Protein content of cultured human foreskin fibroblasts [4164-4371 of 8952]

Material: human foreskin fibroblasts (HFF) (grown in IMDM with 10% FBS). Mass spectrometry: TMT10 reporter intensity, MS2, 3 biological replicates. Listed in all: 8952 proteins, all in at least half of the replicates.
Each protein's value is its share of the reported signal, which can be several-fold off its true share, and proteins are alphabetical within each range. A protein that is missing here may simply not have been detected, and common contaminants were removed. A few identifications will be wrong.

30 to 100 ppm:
Beta-alanine-activating enzyme (AASDH); Acyl-coenzyme A thioesterase 13 (ACOT13); Adipose-secreted signaling protein (ADISSP); ADP-dependent glucokinase (ADPGK); Proline-rich AKT1 substrate 1 (AKT1S1); Retinaldehyde dehydrogenase 3 (ALDH1A3); Alsin (ALS2); AP-1 complex subunit mu-2 (AP1M2); Methylthioribulose-1-phosphate dehydratase (APIP); ADP-ribosylation factor 5 (ARF5); Armadillo repeat-containing X-linked protein 4 (ARMCX4); Cysteine protease ATG4C (ATG4C); Serine/threonine-protein kinase ATR (ATR).
Mitochondrial dicarboxylate carrier (B4DLN1); HMG box transcription factor BBX (BBX); Breast cancer anti-estrogen resistance protein 3 (BCAR3); 2-oxoisovalerate dehydrogenase subunit beta, mitochondrial (BCKDHB); D-beta-hydroxybutyrate dehydrogenase, mitochondrial (BDH1); Lys-63-specific deubiquitinase BRCC36 (BRCC3); Bromodomain-containing protein 2 (BRD2); Protein BRICK1 (BRK1); UPF0488 protein C8orf33 (C8orf33); Caskin-2 (CASKIN2); Caspase-7 (CASP7); Coiled-coil domain-containing protein 90B, mitochondrial (CCDC90B); Coiled-coil domain-containing protein 91 (CCDC91).
Cyclin-H (CCNH); CD99 antigen-like protein 2 (CD99L2); Centrosomal protein of 55 kDa (CEP55); Charged multivesicular body protein 6 (CHMP6); Cip1-interacting zinc finger protein (CIZ1); H(+)/Cl(-) exchange transporter 7 (CLCN7); Clusterin (CLU); CCR4-NOT transcription complex subunit 9 (CNOT9); Collagen alpha-1(IV) chain (COL4A1); COMM domain-containing protein 5 (COMMD5); Cytochrome c oxidase subunit 6B1 (COX6B1); Very large A-kinase anchor protein (CRYBG3); Procathepsin L (CTSL).
Death domain-associated protein 6 (DAXX); DDB1- and CUL4-associated factor 7 (DCAF7); Discoidin, CUB and LCCL domain-containing protein 2 (DCBLD2); Protein DDI1 homolog 2 (DDI2); Probable ATP-dependent RNA helicase DDX49 (DDX49); DENN domain-containing protein 1A (DENND1A); Dihydroorotate dehydrogenase (quinone), mitochondrial (DHODH); Dehydrogenase/reductase SDR family member 1 (DHRS1); Protein kintoun (DNAAF2); Dynein axonemal heavy chain 14 (DNAH14); Dedicator of cytokinesis protein 6 (DOCK6); Dipeptidyl peptidase 2 (DPP7); tRNA-dihydrouridine(20) synthase [NAD(P)+]-like (DUS2).
Protein ecdysoneless homolog (ECD); Translation initiation factor eIF2B subunit epsilon (EIF2B5); EARP and GARP complex-interacting protein 1 (EIPR1); Epithelial membrane protein 3 (EMP3); Enolase-phosphatase E1 (ENOPH1); EGF domain-specific O-linked N-acetylglucosamine transferase (EOGT); Epithelial cell adhesion molecule (EPCAM); DNA repair endonuclease XPF (ERCC4); DNA excision repair protein ERCC-5 (ERCC5); Exosome complex component RRP40 (EXOSC3); Protein FAM83D (FAM83D); Protein FAM83H (FAM83H); Protocadherin Fat 3 (FAT3).
F-box only protein 7 (FBXO7); Fibroblast growth factor receptor 1 (FGFR1); FAD synthase (FLAD1); Formin-like protein 3 (FMNL3); Protein FRA10AC1 (FRA10AC1); Intron Large complex component GCFC2 (GCFC2); Glutamate--cysteine ligase catalytic subunit (GCLC); Alpha-galactosidase A (GLA); Guanine nucleotide-binding protein G(q) subunit alpha (GNAQ); Maleylacetoacetate isomerase (GSTZ1); Histone H2A.V (H2AZ2/H2AZ1); SWI/SNF-related matrix-associated actin-dependent regulator of chromatin subfamily E member 1-related (HMG20B); Homer protein homolog 1 (HOMER1).
BLOC-2 complex member HPS3 (HPS3); Heat shock factor protein 1 (HSF1); Heat shock 70 kDa protein 13 (HSPA13); Isoamyl acetate-hydrolyzing esterase 1 homolog (IAH1); Insulin-like growth factor-binding protein 4 (IGFBP4); Immunoglobulin superfamily member 8 (IGSF8); Interleukin-6 receptor subunit beta (IL6ST); Inositol polyphosphate-4-phosphatase type I A (INPP4A); Integrator complex subunit 5 (INTS5); Integrator complex subunit 6 (INTS6); Importin-13 (IPO13); Importin-8 (IPO8); Inositol-tetrakisphosphate 1-kinase (ITPK1).
KAT8 regulatory NSL complex subunit 1 (KANSL1); Katanin p80 WD40 repeat-containing subunit B1 (KATNB1); 3-ketodihydrosphingosine reductase (KDSR); Uncharacterized protein KIAA1143 (KIAA1143); Kinesin heavy chain isoform 5A (KIF5A); Kelch-like protein 9 (KLHL9); Ragulator complex protein LAMTOR2 (LAMTOR2); Low density lipoprotein receptor adapter protein 1 (LDLRAP1); LEM domain-containing protein 2 (LEMD2); Galectin-3-binding protein (LGALS3BP); LIM domain kinase 2 (LIMK2); U6 snRNA-associated Sm-like protein LSm6 (LSM6); U6 snRNA-associated Sm-like protein LSm8 (LSM8).
Lumican (LUM); Melanoma-associated antigen D4 (MAGED4); Mannosyl-oligosaccharide 1,2-alpha-mannosidase IB (MAN1A2); Mitogen-activated protein kinase kinase kinase 2 (MAP3K2); Nucleotidyltransferase MB21D2 (MB21D2); Malonyl-CoA-acyl carrier protein transacylase, mitochondrial (MCAT); Methylcrotonoyl-CoA carboxylase subunit alpha, mitochondrial (MCCC1); Mediator of RNA polymerase II transcription subunit 16 (MED16); Mediator of RNA polymerase II transcription subunit 29 (MED29); Major facilitator superfamily domain-containing protein 10 (MFSD10); Mortality factor 4-like protein 2 (MORF4L2); M-phase phosphoprotein 6 (MPHOSPH6); Mannose-6-phosphate isomerase (MPI).
Large ribosomal subunit protein uL13m (MRPL13); Large ribosomal subunit protein mL40 (MRPL40); Small ribosomal subunit protein mS40 (MRPS18B); Small ribosomal subunit protein mS34 (MRPS34); Small ribosomal subunit protein mS35 (MRPS35); Mitochondrial ribosome-associated GTPase 1 (MTG1); Myotubularin-related protein 12 (MTMR12); Myeloid differentiation primary response protein MyD88 (MYD88); NADH dehydrogenase [ubiquinone] 1 alpha subcomplex subunit 12 (NDUFA12); Negative elongation factor C/D (NELFCD); Nuclear factor 1 C-type (NFIC); Nuclear factor NF-kappa-B p100 subunit (NFKB2); Ribosyldihydronicotinamide dehydrogenase [quinone] (NQO2).
Protein numb homolog (NUMB); Obscurin-like protein 1 (OBSL1); Centriole and centriolar satellite protein OFD1 (OFD1); Paralemmin-1 (PALM); Poly(A) polymerase gamma (PAPOLG); Protocadherin-1 (PCDH1); [Pyruvate dehydrogenase (acetyl-transferring)] kinase isozyme 3, mitochondrial (PDK3); Peroxisomal membrane protein 11B (PEX11B); Prefoldin subunit 1 (PFDN1); Polyhomeotic-like protein 2 (PHC2); PHD finger protein 10 (PHF10); PIH1 domain-containing protein 1 (PIH1D1); PITH domain-containing protein 1 (PITHD1).
Urokinase plasminogen activator surface receptor (PLAUR); DNA polymerase beta (POLB); DNA polymerase epsilon subunit 3 (POLE3); RING-type E3 ubiquitin-protein ligase PPIL2 (PPIL2); Serine/threonine-protein phosphatase 2B catalytic subunit beta isoform (PPP3CB); Serine/threonine-protein phosphatase 4 regulatory subunit 3B (PPP4R3B); Protein arginine N-methyltransferase 7 (PRMT7); Proline dehydrogenase 1, mitochondrial (PRODH); Proteasome assembly chaperone 1 (PSMG1); Pentatricopeptide repeat-containing protein 1, mitochondrial (PTCD1); PX domain-containing protein kinase-like protein (PXK); Glutaminyl-peptide cyclotransferase-like protein (QPCTL); R3H domain-containing protein 1 (R3HDM1).
Ras-related protein Rab-5B (RAB5B); Rab9 effector protein with kelch motifs (RABEPK); Helicase ARIP4 (RAD54L2); RalA-binding protein 1 (RALBP1); Zinc finger protein Rlf (RLF); NAD(+) hydrolase SARM1 (SARM1); Syntenin-1 (SDCBP); Semaphorin-3A (SEMA3A); 14-3-3 protein sigma (SFN); NAD-dependent protein deacylase sirtuin-5, mitochondrial (SIRT5); Long-chain fatty acid transport protein 4 (SLC27A4); snRNA-activating protein complex subunit 4 (SNAPC4); Signal peptide peptidase-like 2A (SPPL2A).
Squalene monooxygenase (SQLE); Helicase SRCAP (SRCAP); Sterol regulatory element-binding protein 2 (SREBF2); SRSF protein kinase 2 (SRPK2); Serine/threonine-protein kinase 33 (STK33); Inactive C-alpha-formylglycine-generating enzyme 2 (SUMF2); Polycomb protein SUZ12 (SUZ12); Transcription initiation factor TFIID subunit 1 (TAF1/TAF1L); RISC-loading complex subunit TARBP2 (TARBP2); TBC1 domain family member 17 (TBC1D17); T-box transcription factor TBX3 (TBX3); Tudor domain-containing protein 7 (TDRD7); Telomeric repeat-binding factor 2 (TERF2).
TGF-beta receptor type-1 (TGFBR1); Protein timeless homolog (TIMELESS); Transducin-like enhancer protein 4 (TLE4); Transmembrane protein 205 (TMEM205); Tumor necrosis factor receptor superfamily member 11B (TNFRSF11B); Tripartite motif-containing protein 59 (TRIM59); Multifunctional methyltransferase subunit TRM112-like protein (TRMT112); tRNA (uracil-5-)-methyltransferase homolog A (TRMT2A); Hamartin (TSC1); Tetratricopeptide repeat protein 21B (TTC21B); Tetratricopeptide repeat protein 4 (TTC4); Tetratricopeptide repeat protein 5 (TTC5); TELO2-interacting protein 2 (TTI2).
Ubiquitin-conjugating enzyme E2 C (UBE2C); Ubiquitin-conjugating enzyme E2 G1 (UBE2G1); Putative E3 ubiquitin-protein ligase UBR7 (UBR7); Uridine-cytidine kinase 2 (UCK2); Unhealthy ribosome biogenesis protein 2 homolog (URB2); Visinin-like protein 1 (VSNL1); WD repeat-containing protein 19 (WDR19); GATOR2 complex protein WDR59 (WDR59); WD repeat-containing protein 7 (WDR7); Methylosome protein WDR77 (WDR77); YTH domain-containing family protein 1 (YTHDF1); Zinc finger FYVE domain-containing protein 1 (ZFYVE1); Zinc finger protein 93 (ZNF93).